== PIK3R1 Phosphatidylinositol 3-kinase regulatory subunit alpha, Bos taurus [P23727] ==

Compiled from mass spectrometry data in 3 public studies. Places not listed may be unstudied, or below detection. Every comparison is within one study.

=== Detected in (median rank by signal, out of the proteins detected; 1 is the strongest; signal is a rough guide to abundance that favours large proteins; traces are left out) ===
* myoblasts [#1700 of 4800 (1 study)]
* kidney [#2300 of 5200 (1 study)]

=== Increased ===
* heat inactivation after EV depletion vs heat inactivation before EV depletion [small extracellular vesicles isolated by ultracentrifugation from foetal bovine serum]: 2.6× (n=3)